**Bos taurus RNA-binding motif protein, X chromosome (RBMX) [D3JUI8]**

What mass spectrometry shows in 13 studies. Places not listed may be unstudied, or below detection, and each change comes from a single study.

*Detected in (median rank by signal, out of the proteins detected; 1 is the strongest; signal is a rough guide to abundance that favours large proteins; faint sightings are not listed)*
myoblasts | no. 110 of 4800 (1 study)
endometrial epithelial cells | no. 110 of 1700 (1 study)
anterior pituitary | no. 200 of 3800 (1 study)
cumulus cells | no. 150 of 2100 (1 study)
MDBK cells (Bos taurus with Caprine alphaherpesvirus 1) | no. 180 of 3100 (1 study)
MDBK cells | no. 200 of 3100 (1 study)
testis | no. 340 of 4400 (1 study)
blastocyst | no. 360 of 2200 (2 studies, 330 to 380)
corpus luteum | no. 460 of 1700 (1 study)
granulosa cells | no. 750 of 4100 (1 study)
milk somatic cells | no. 1000 of 1500 (1 study)

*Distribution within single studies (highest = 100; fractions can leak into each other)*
blastocyst 100, 8-12 cell embryo 26

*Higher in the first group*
mechanical injury vs uninjured, in culture medium of knee articular cartilage explants from 1-2-week-old calves: 2.7-fold (n=3)
injury plus cytokines vs untreated, in culture medium of knee articular cartilage explants from 1-2-week-old calves: 2.6-fold (n=3)
blastocyst vs 8-12 cell stage, in pools of 4 in vivo-developed embryos from Holstein donor cows: 5-fold (n=4)

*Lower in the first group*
pregnancy month >7 vs month 1-2, in corpus luteum of German Fleckvieh dairy cows: 1.8-fold (n=8)